# Macaca fascicularis MGLL (Monoglyceride lipase)

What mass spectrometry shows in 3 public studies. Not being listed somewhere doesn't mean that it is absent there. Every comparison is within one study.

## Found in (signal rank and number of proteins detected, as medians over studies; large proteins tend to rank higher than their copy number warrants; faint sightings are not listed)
- cerebral cortex — rank 1200 of 5300 (1 study)
- spinal cord — rank 1400 of 5200 (1 study)
- liver — rank 2000 of 4300 (1 study)

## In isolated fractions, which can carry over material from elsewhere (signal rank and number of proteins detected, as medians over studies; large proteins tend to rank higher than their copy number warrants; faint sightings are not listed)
- cerebral cortex, synaptosomes — rank 1000 of 7900 (1 study)